# Myo1e, Unconventional myosin-Ie in Rattus norvegicus

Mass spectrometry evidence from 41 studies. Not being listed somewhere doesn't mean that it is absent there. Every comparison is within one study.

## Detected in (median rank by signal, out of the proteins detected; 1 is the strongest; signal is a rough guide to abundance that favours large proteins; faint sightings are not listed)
- biotube graft  #190 of 1600 (1 study)
- NR8383 cells  #660 of 6000 (1 study)
- trigeminal ganglion  #740 of 4800 (1 study)
- glomerulus  #1000 of 6200 (1 study)
- cerebellar white matter  #1000 of 4900 (1 study)
- lateral septum  #1000 of 3800 (1 study)
- neurointermediate lobe of pituitary  #1600 of 7400 (2 studies, 1300 to 1900)
- spinal cord  #1600 of 6200 (3 studies, 930 to 2100)
- bone marrow mesenchymal stromal cells  #2000 of 7300 (1 study)
- INS-1 832/13 cells  #1300 of 3200 (1 study)
- cerebellum molecular layer  #1800 of 5100 (1 study)
- frontal cortex  #2100 of 6700 (1 study)
- heart  #2000 of 6400 (3 studies, 1600 to 4000)
- spleen  #1400 of 2600 (1 study)
- cardiomyocytes  #2000 of 5500 (1 study)
- lung  #2000 of 5100 (3 studies, 1300 to 2200)
- kidney tubules  #2300 of 5900 (1 study)
- liver  #1900 of 3500 (7 studies, 1400 to 3200)
- INS-1E cells  #3500 of 10000 (1 study)
- RCS cells  #2000 of 3400 (1 study)
- kidney  #2600 of 5100 (5 studies, 1700 to 3100)
- oligodendrocyte precursor cells  #2300 of 3400 (1 study)
- submandibular gland  #2900 of 4700 (1 study)
- hippocampus  #4000 of 8000 (3 studies, 3200 to 4400)
- primitive heart tube  #3800 of 7100 (1 study)
- heart primordium  #3800 of 7200 (1 study)

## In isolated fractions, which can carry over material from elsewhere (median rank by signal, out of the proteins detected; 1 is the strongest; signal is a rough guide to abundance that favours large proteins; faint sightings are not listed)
- INS-1E cells, cytoplasm  #1300 of 6800 (1 study)
- frontal cortex, synaptosomes  #1900 of 6700 (1 study)

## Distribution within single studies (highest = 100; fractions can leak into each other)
- lung 100, kidney 71, skeletal muscle 43, testis 26
- tumor cell spheroids 100, angiotumoroids 30, microvascular fragment spheroids 25
- fractions of INS-1E cells: cytoplasm 100, whole 22, nucleus 8, membranes 2

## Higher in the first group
- Tbx18 transduction vs GFP transduction [neonatal rat ventricular myocytes in culture]: 1.6× (n=5)

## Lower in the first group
- angiotumoroid (tumor cells plus microvascular fragments) vs tumor cell spheroid [angiotumoroids of primary rat breast tumor cells co-cultured with adipose-derived microvascular fragments in low-attachment culture vs spheroids of primary rat breast tumor cells grown in low-attachment culture]: 3.1× (n=4)

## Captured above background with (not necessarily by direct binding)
- PDE3A1-mCherry pull-down vs mCherry alone [RFP-Trap pull-downs from neonatal rat ventricular myocytes]: 2.3× (n=3)
- PDE3A2-mCherry pull-down vs mCherry alone [RFP-Trap pull-downs from neonatal rat ventricular myocytes]: 2.4× (n=3)

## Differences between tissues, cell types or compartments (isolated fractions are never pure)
- cytoplasm vs total lysate [Rattus norvegicus INS-1E cells]: 3.3× higher (n=3)
- membrane fraction vs total lysate [Rattus norvegicus INS-1E cells]: 16× lower (n=3)
- nucleus vs total lysate [Rattus norvegicus INS-1E cells]: 2.7× lower (n=3)
- tubules vs glomeruli, after ex vivo perifusion [Rattus norvegicus]: 4.4× lower (n=3)
- testis vs kidney [Rattus norvegicus]: 2.6× lower (n=4)

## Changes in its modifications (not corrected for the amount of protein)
- S1001 phosphorylation (Q63356): hyperosmotic stress vs untreated [differentiated rat L6 myotubes]: 2.3× higher (n=3)